ADP/ATP translocase (slc25a4) in Danio rerio [Q6NX10]

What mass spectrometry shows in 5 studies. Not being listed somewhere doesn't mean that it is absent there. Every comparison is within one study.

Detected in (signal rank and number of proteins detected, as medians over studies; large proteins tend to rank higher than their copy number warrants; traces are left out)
• larva  no. 34 of 1300 (1 study)
• larval trunk  no. 110 of 5700 (1 study)
• ventricle  no. 280 of 5000 (1 study)
• atrium  no. 420 of 5300 (1 study)
• liver  no. 2000 of 5200 (1 study)

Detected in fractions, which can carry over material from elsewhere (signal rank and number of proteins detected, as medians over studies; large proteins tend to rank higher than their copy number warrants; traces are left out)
• skeletal muscle, mitochondria  no. 9 of 1100 (1 study)